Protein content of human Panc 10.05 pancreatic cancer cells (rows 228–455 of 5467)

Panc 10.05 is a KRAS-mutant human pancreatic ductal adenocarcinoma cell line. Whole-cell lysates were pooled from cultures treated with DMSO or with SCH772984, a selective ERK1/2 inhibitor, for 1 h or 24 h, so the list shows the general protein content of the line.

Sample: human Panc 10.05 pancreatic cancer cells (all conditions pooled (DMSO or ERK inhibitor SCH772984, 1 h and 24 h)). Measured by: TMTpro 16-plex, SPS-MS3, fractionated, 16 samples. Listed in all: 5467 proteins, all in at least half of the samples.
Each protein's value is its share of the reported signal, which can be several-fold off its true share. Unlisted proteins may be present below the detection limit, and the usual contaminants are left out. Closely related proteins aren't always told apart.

rank	gene_name	description	amount (ppm)
228	LGALS3	Galectin-3	700
229	GSTO1	Glutathione S-transferase omega-1	700
230	PSMD2	26S proteasome non-ATPase regulatory subunit 2	700
231	NME2	Nucleoside diphosphate kinase B	690
232	COPG1	Coatomer subunit gamma-1	690
233	RPL13	Large ribosomal subunit protein eL13	690
234	RPL7	Large ribosomal subunit protein uL30	690
235	H2BC4/H2BC14/H2BC15/…	Histone H2B type 1-C/E/F/G/I	690
236	MCM4	DNA replication licensing factor MCM4	690
237	CTNND1	Catenin delta-1	690
238	LTA4H	Leukotriene A-4 hydrolase	690
239	SLC25A5	ADP/ATP translocase 2	680
240	ATP2A2	Sarcoplasmic/endoplasmic reticulum calcium ATPase 2	670
241	GANAB	Neutral alpha-glucosidase AB	660
242	CCT4	T-complex protein 1 subunit delta	660
243	HDLBP	Vigilin	660
244	ACTR3	Actin-related protein 3	660
245	PSMD11	26S proteasome non-ATPase regulatory subunit 11	660
246	SSB	Lupus La protein	660
247	DIS3L2	DIS3-like exonuclease 2	660
248	TUFM	Elongation factor Tu, mitochondrial	660
249	XPO1	Exportin-1	660
250	HSPH1	Heat shock protein 105 kDa	650
251	SUPT16H	FACT complex subunit SPT16	650
252	RPL12	Large ribosomal subunit protein uL11	650
253	NACA	Nascent polypeptide-associated complex subunit alpha, muscle-specific form	650
254	JUP	Junction plakoglobin	640
255	PARP1	Poly [ADP-ribose] polymerase 1	640
256	PRRC2C	Protein PRRC2C	640
257	RPN1	Dolichyl-diphosphooligosaccharide--protein glycosyltransferase subunit 1	640
258	PPA1	Inorganic pyrophosphatase	630
259	UBR4	E3 ubiquitin-protein ligase UBR4	630
260	FAM120A	Constitutive coactivator of PPAR-gamma-like protein 1	630
261	H1-4	Histone H1.4	630
262	GMPS	GMP synthase [glutamine-hydrolyzing]	620
263	SND1	Staphylococcal nuclease domain-containing protein 1	620
264	FLII	Protein flightless-1 homolog	620
265	HNRNPL	Heterogeneous nuclear ribonucleoprotein L	610
266	PFKP	ATP-dependent 6-phosphofructokinase, platelet type	610
267	EIF4G1	Eukaryotic translation initiation factor 4 gamma 1	610
268	RPL23	Large ribosomal subunit protein uL14	610
269	SERBP1	SERPINE1 mRNA-binding protein 1	610
270	NAXE	NAD(P)H-hydrate epimerase	600
271	PDLIM1	PDZ and LIM domain protein 1	600
272	VAT1	Synaptic vesicle membrane protein VAT-1 homolog	600
273	VDAC2	Non-selective voltage-gated ion channel VDAC2	600
274	SERPINB6	Serpin B6	600
275	HNRNPH1	Heterogeneous nuclear ribonucleoprotein H	600
276	OAS3	2'-5'-oligoadenylate synthase 3	600
277	RBMX	RNA-binding motif protein, X chromosome	600
278	CD2AP	CD2-associated protein	590
279	MCM2	DNA replication licensing factor MCM2	590
280	DARS1	Aspartate--tRNA ligase, cytoplasmic	580
281	IMUP	Immortalization up-regulated protein	580
282	ATP5F1A	ATP synthase F(1) complex subunit alpha, mitochondrial	580
283	MCM6	DNA replication licensing factor MCM6	580
284	FH	Fumarate hydratase, mitochondrial	580
285	YWHAQ	14-3-3 protein theta	580
286	CALU	Calumenin	580
287	RNF213	E3 ubiquitin-protein ligase RNF213	580
288	MAP4	Microtubule-associated protein 4	580
289	GOT1	Aspartate aminotransferase, cytoplasmic	580
290	RPL6	Large ribosomal subunit protein eL6	580
291	RRM1	Ribonucleoside-diphosphate reductase large subunit	570
292	MCM5	DNA replication licensing factor MCM5	570
293	NUP93	Nuclear pore complex protein Nup93	570
294	SERPINB1	Leukocyte elastase inhibitor	570
295	DDX39B	Spliceosome RNA helicase DDX39B	570
296	GART	Trifunctional purine biosynthetic protein adenosine-3	570
297	MIF	Macrophage migration inhibitory factor	560
298	NUMA1	Nuclear mitotic apparatus protein 1	560
299	SF3B1	Splicing factor 3B subunit 1	560
300	PSAT1	Phosphoserine aminotransferase	560
301	RPL18A	Large ribosomal subunit protein eL20	560
302	PPL	Periplakin	550
303	PCBP2	Poly(rC)-binding protein 2	550
304	RPL5	Large ribosomal subunit protein uL18	550
305	PDCD6IP	Programmed cell death 6-interacting protein	550
306	CKAP5	Cytoskeleton-associated protein 5	550
307	ALDH7A1	Alpha-aminoadipic semialdehyde dehydrogenase	550
308	ITGB4	Integrin beta-4	550
309	SQOR	Sulfide:quinone oxidoreductase, mitochondrial	550
310	RPL29	Large ribosomal subunit protein eL29	550
311	RPL23A	Large ribosomal subunit protein uL23	540
312	MYL6	Myosin light polypeptide 6	540
313	ALCAM	CD166 antigen	540
314	ERP29	Endoplasmic reticulum resident protein 29	540
315	KARS1	Lysine--tRNA ligase	540
316	SDHA	Succinate dehydrogenase [ubiquinone] flavoprotein subunit, mitochondrial	540
317	PSMA3	Proteasome subunit alpha type-3	540
318	EIF4A1	Eukaryotic initiation factor 4A-I	540
319	TPT1	Translationally-controlled tumor protein	540
320	PNP	Purine nucleoside phosphorylase	530
321	PLS3	Plastin-3	530
322	TGFBR2	TGF-beta receptor type-2	530
323	GOT2	Aspartate aminotransferase, mitochondrial	530
324	OLA1	Obg-like ATPase 1	530
325	SUB1	Activated RNA polymerase II transcriptional coactivator p15	530
326	NARS1	Asparagine--tRNA ligase, cytoplasmic	520
327	EIF3L	Eukaryotic translation initiation factor 3 subunit L	520
328	SUCLG2	Succinate--CoA ligase [GDP-forming] subunit beta, mitochondrial	520
329	PEBP1	Phosphatidylethanolamine-binding protein 1	520
330	RPS5	Small ribosomal subunit protein uS7	520
331	VPS35	Vacuolar protein sorting-associated protein 35	520
332	PSAP	Prosaposin	520
333	MCM3	DNA replication licensing factor MCM3	510
334	CAPN2	Calpain-2 catalytic subunit	510
335	SF3A1	Splicing factor 3A subunit 1	510
336	RPL35A	Large ribosomal subunit protein eL33	510
337	LRRC59	Leucine-rich repeat-containing protein 59	510
338	GNPDA1	Glucosamine-6-phosphate deaminase 1	500
339	AP2B1	AP-2 complex subunit beta	500
340	MARS1	Methionine--tRNA ligase, cytoplasmic	500
341	SF3B3	Splicing factor 3B subunit 3	500
342	IMMT	MICOS complex subunit MIC60	500
343	CORO1C	Coronin-1C	500
344	TMPO	Lamina-associated polypeptide 2, isoform alpha	500
345	LARS1	Leucine--tRNA ligase, cytoplasmic	500
346	DDX3X/DDX3Y	ATP-dependent RNA helicase DDX3X	500
347	SMC1A	Structural maintenance of chromosomes protein 1A	490
348	SFPQ	Splicing factor, proline- and glutamine-rich	490
349	SSRP1	FACT complex subunit SSRP1	490
350	COPB2	Coatomer subunit beta'	490
351	AHCY	Adenosylhomocysteinase	490
352	SCP2	Sterol carrier protein 2	490
353	RDX	Radixin	490
354	RSL1D1	Ribosomal L1 domain-containing protein 1	490
355	EEA1	Early endosome antigen 1	480
356	DDX39A	ATP-dependent RNA helicase DDX39A	480
357	MYO1B	Unconventional myosin-Ib	480
358	MYO6	Unconventional myosin-VI	480
359	RPL24	Large ribosomal subunit protein eL24	480
360	PRMT1	Protein arginine N-methyltransferase 1	480
361	CYCS	Cytochrome c	480
362	SNRNP70	U1 small nuclear ribonucleoprotein 70 kDa	480
363	NUP205	Nuclear pore complex protein Nup205	480
364	TJP2	Tight junction protein 2	480
365	USP14	Ubiquitin carboxyl-terminal hydrolase 14	470
366	TCP1	T-complex protein 1 subunit alpha	470
367	MTAP	S-methyl-5'-thioadenosine phosphorylase	470
368	TRIM25	E3 ubiquitin/ISG15 ligase TRIM25	470
369	CUL4B	Cullin-4B	470
370	ARCN1	Coatomer subunit delta	460
371	ACACA	Acetyl-CoA carboxylase 1	460
372	S100A13	Protein S100-A13	460
373	ECPAS	Proteasome adapter and scaffold protein ECM29	450
374	CBR1	Carbonyl reductase [NADPH] 1	450
375	RAB14	Ras-related protein Rab-14	450
376	DDX46	Probable ATP-dependent RNA helicase DDX46	450
377	GLRX3	Glutaredoxin-3	450
378	RPL10	Large ribosomal subunit protein uL16	450
379	SEC31A	Protein transport protein Sec31A	450
380	EIF2S3/EIF2S3B	Eukaryotic translation initiation factor 2 subunit 3	440
381	RPL8	Large ribosomal subunit protein uL2	440
382	TCOF1	Treacle protein	440
383	RPS4X	Small ribosomal subunit protein eS4, X isoform	440
384	YWHAG	14-3-3 protein gamma	440
385	PRDX3	Thioredoxin-dependent peroxide reductase, mitochondrial	440
386	HNRNPR	Heterogeneous nuclear ribonucleoprotein R	440
387	DDX17	Probable ATP-dependent RNA helicase DDX17	440
388	RNH1	Ribonuclease inhibitor	440
389	TNPO1	Transportin-1	440
390	CNOT1	CCR4-NOT transcription complex subunit 1	440
391	ADAR	Double-stranded RNA-specific adenosine deaminase	440
392	UGGT1	UDP-glucose:glycoprotein glucosyltransferase 1	440
393	PYGL	Glycogen phosphorylase, liver form	440
394	SYNCRIP	Heterogeneous nuclear ribonucleoprotein Q	440
395	NOLC1	Nucleolar and coiled-body phosphoprotein 1	430
396	PSMA5	Proteasome subunit alpha type-5	430
397	CDC42	Cell division control protein 42 homolog	430
398	ATP5PD	ATP synthase peripheral stalk subunit d, mitochondrial	430
399	FBL	rRNA 2'-O-methyltransferase fibrillarin	430
400	ANP32A	Acidic leucine-rich nuclear phosphoprotein 32 family member A	430
401	SMC4	Structural maintenance of chromosomes protein 4	430
402	RPL17	Large ribosomal subunit protein uL22	420
403	NCKAP1	Nck-associated protein 1	420
404	EIF4G2	Eukaryotic translation initiation factor 4 gamma 2	420
405	IFIT3	Interferon-induced protein with tetratricopeptide repeats 3	420
406	HMGCS1	Hydroxymethylglutaryl-CoA synthase, cytoplasmic	420
407	GBP2	Guanylate-binding protein 2	420
408	UBA2	SUMO-activating enzyme subunit 2	420
409	RPL34	Large ribosomal subunit protein eL34	420
410	PPP1CA	Serine/threonine-protein phosphatase PP1-alpha catalytic subunit	420
411	UPF1	Regulator of nonsense transcripts 1	420
412	KHSRP	Far upstream element-binding protein 2	420
413	MX1	Interferon-induced GTP-binding protein Mx1	410
414	CNN2	Calponin-2	410
415	CS	Citrate synthase, mitochondrial	410
416	LMNB2	Lamin-B2	410
417	TOP1	DNA topoisomerase 1	410
418	RAB1B	Ras-related protein Rab-1B	410
419	AIMP1	Aminoacyl tRNA synthase complex-interacting multifunctional protein 1	410
420	G3BP1	Ras GTPase-activating protein-binding protein 1	410
421	RNPEP	Aminopeptidase B	410
422	HEATR1	HEAT repeat-containing protein 1	410
423	LACTB2	Endoribonuclease LACTB2	400
424	TXNDC12	Thioredoxin domain-containing protein 12	400
425	ECHS1	Enoyl-CoA hydratase, mitochondrial	400
426	GOLGB1	Golgin subfamily B member 1	400
427	MACF1	Microtubule-actin cross-linking factor 1, isoforms 1/2/3/4/5	400
428	BANF1	Barrier-to-autointegration factor	400
429	HLA-A	HLA class I histocompatibility antigen, A alpha chain	400
430	EIF2AK2	Interferon-induced, double-stranded RNA-activated protein kinase	400
431	TES	Testin	400
432	PSMC6	26S proteasome regulatory subunit 10B	400
433	RPL30	Large ribosomal subunit protein eL30	400
434	SMS	Spermine synthase	400
435	ASPH	Aspartyl/asparaginyl beta-hydroxylase	400
436	EIF5B	Eukaryotic translation initiation factor 5B	400
437	TUBA1A/TUBA3D/TUBA3C/…	Tubulin alpha-1A chain	390
438	SEPTIN9	Septin-9	390
439	RUVBL2	RuvB-like 2	390
440	RASA1	Ras GTPase-activating protein 1	390
441	PSMA6	Proteasome subunit alpha type-6	390
442	RPS13	Small ribosomal subunit protein uS15	390
443	NAP1L4	Nucleosome assembly protein 1-like 4	390
444	NT5E	5'-nucleotidase	390
445	ABCE1	ATP-binding cassette sub-family E member 1	390
446	DDX1	ATP-dependent RNA helicase DDX1	390
447	TOMM40	Mitochondrial import receptor subunit TOM40 homolog	380
448	ERO1A	ERO1-like protein alpha	380
449	NUP50	Nuclear pore complex protein Nup50	380
450	CRABP2	Cellular retinoic acid-binding protein 2	380
451	YARS1	Tyrosine--tRNA ligase, cytoplasmic	380
452	TAF15	TATA-binding protein-associated factor 2N	380
453	HSD17B10	3-hydroxyacyl-CoA dehydrogenase type-2	380
454	IDH1	Isocitrate dehydrogenase [NADP] cytoplasmic	380
455	GFPT1	Glutamine--fructose-6-phosphate aminotransferase [isomerizing] 1	380